KLHL41 BTB domain-containing protein in Gallus gallus

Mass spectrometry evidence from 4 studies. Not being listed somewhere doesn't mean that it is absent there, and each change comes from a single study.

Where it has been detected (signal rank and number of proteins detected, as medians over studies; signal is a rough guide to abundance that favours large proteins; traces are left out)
breast muscle: #120 of 1300 (1 study)
skeletal muscle: #480 of 1000 (1 study)
chondrogenic micromass culture: #2600 of 5900 (1 study)

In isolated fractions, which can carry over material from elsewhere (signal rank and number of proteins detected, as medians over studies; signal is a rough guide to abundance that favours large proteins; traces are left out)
pectoralis major muscle, sarcoplasmic reticulum: #93 of 1700 (1 study)

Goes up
chondrogenic micromass cultures from chicken embryonic limb bud chondroprogenitor cells; day 6 vs day 1 of chondrogenic culture: 1.6-fold (n=3)

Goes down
chondrogenic micromass cultures from chicken embryonic limb bud chondroprogenitor cells; day 15 vs day 1 of chondrogenic culture: quantified only in Day 1 (n=3)